# Elaidic acid

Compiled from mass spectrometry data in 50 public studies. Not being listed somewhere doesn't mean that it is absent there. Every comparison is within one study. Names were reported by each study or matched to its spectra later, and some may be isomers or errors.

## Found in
- blood plasma (Homo sapiens) | 11 studies
- blood serum (Homo sapiens) | 8 studies
- blood serum (Mus musculus) | 4 studies
- saliva (Homo sapiens) | 2 studies
- liver (Mus musculus) | 2 studies
- blood plasma (Mus musculus) | 2 studies
- cultured cells (Acinetobacter johnsonii) | 1 study
- cultured cells (Acinetobacter radioresistens) | 1 study
- eggs (Aedes albopictus) | 1 study
- uterine fluid (Bos taurus) | 1 study
- cultured cells (Breviolum minutum) | 1 study
- son bulb (Corydalis yanhusuo) | 1 study
- cultured cells (Escherichia coli) | 1 study
- cerebrospinal fluid (Homo sapiens) | 1 study
- keratinocytes (Homo sapiens) | 1 study
- sputum (Homo sapiens) | 1 study
- pancreatic cyst fluid (Homo sapiens) | 1 study
- blood (Homo sapiens) | 1 study
- induced neurons (Homo sapiens) | 1 study
- feces (Homo sapiens with microbial community) | 1 study
- HEK293T cells (Homo sapiens) | 1 study
- liver (Macaca fascicularis) | 1 study
- blood serum (Macaca fascicularis) | 1 study
- hepatic portal vein serum (Macaca fascicularis) | 1 study
- blood plasma (Macaca mulatta) | 1 study
- NIH-3T3 cells (Mus musculus) | 1 study
- heart ventricle (Mus musculus) | 1 study
- skeletal muscle (Mus musculus) | 1 study
- subcutaneous adipose tissue (Mus musculus) | 1 study
- blood serum (Mus musculus with Tritrichomonas musculis) | 1 study
- whole plant (Oryza sativa) | 1 study
- amniotic fluid (Rattus norvegicus) | 1 study
- cultured cells (Streptococcus gordonii) | 1 study
- cultured cells (Streptococcus mutans) | 1 study
- cultured cells (Streptococcus oralis) | 1 study
- feces (Sus scrofa) | 1 study
- feces (Sus scrofa with Escherichia coli) | 1 study
- cultured cells (Symbiodinium microadriaticum) | 1 study
- blood plasma (Tamiasciurus hudsonicus) | 1 study
- cultured cells (microbial community) | 1 study

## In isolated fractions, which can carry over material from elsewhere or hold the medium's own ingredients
- cultured cells, culture medium (Acinetobacter johnsonii) | 1 study
- cultured cells, culture medium (Acinetobacter radioresistens) | 1 study
- skeletal muscle, extramitochondrial buffer (Mus musculus) | 1 study
- skeletal muscle, mitochondrial matrix (Mus musculus) | 1 study

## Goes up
- plasma of adult rhesus macaques | SIV infection (14 days) vs uninfected, both on caloric restriction | 3.1× (n=6)
- serum of male mice | HCT-116 xenograft (vehicle) vs healthy mice | 11× (n=5)
- co-culture of Lentilactobacillus kefiri and Lactobacillus kefiranofaciens cells grown in MRS medium | 37 °C vs 30 °C growth temperature | 1.6× (n=10)
- saliva of adult humans | smokeless tobacco users vs non-smoking controls | 2.1× (n=52)

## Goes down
- extramitochondrial buffer of isolated skeletal muscle mitochondria from C57BL/6J mice | rotenone and malonate added to 9 uM palmitate vs 9 uM palmitate alone, both at 20 min | 3× (n=5)